MGAL_10B048797, Dihydropteridine reductase in Mytilus galloprovincialis [A0A8B6E8V1]

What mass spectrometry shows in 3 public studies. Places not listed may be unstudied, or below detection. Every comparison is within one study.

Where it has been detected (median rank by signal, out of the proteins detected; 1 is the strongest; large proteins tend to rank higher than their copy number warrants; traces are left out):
- gill	rank 440 of 3600 (1 study)
- hemocytes	rank 380 of 1100 (1 study)
- oocytes	rank 1500 of 2700 (1 study)